Saccharomyces cerevisiae Putative carboxymethylenebutenolidase (YDL086W)

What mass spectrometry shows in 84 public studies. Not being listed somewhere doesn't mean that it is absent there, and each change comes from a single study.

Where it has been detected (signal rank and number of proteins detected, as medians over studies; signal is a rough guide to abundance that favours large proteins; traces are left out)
  cultured cells [#860 of 3000 (78 studies, middle half 650 to 1100)]
  colonies [#1100 of 2500 (1 study)]
  meiotic cells [#1300 of 2600 (1 study)]

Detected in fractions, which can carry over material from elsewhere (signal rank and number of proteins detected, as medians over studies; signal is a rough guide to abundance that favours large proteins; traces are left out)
  cultured cells, soluble fraction [#540 of 2700 (2 studies, 500 to 580)]
  cultured cells, cytosol [#610 of 2600 (1 study)]

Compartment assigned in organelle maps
  cytosol [yeast cells]

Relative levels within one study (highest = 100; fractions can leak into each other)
  fractions of cultured cells: 50 kDa filter retentate 100, 100 kDa filter retentate 46
  fractions of cultured cells: cytosol 100, 1,000 g pellet 26, 6,000 g pellet 23, 12,000 g pellet 23, down to 78,000 g pellet 2

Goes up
  Saccharomyces cerevisiae bioethanol strain Ethanol Red grown in anaerobic glucose-limited chemostats; 12 °C vs 30 °C: 3.5x (n=3)
  Saccharomyces cerevisiae cells; PAN3 deletion vs wild type: 1.8x (n=4)
  clarified lysate of Saccharomyces cerevisiae BY4742 cells from log-phase culture; desiccated and rehydrated soluble fraction vs total lysate: 1.8x (n=3)
  haploid Saccharomyces cerevisiae cells grown in SCD medium; prior heat shock vs no heat shock, 1 h glucose starvation: 2x (n=4)
  haploid Saccharomyces cerevisiae cells grown in SCD medium; prior heat shock vs no heat shock, 20 h glucose starvation: 1.8x (n=4)
  mitochondria isolated from Saccharomyces cerevisiae YPH499 cells; 37 °C vs 23 °C in wild type: 1.7x (n=4)

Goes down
  sucrose gradient fractions of formaldehyde-crosslinked cytoplasmic extracts from Saccharomyces cerevisiae BY4741 cells; 10 mM 3-AT (15 min) vs untreated, monosome fraction: 2x (n=4)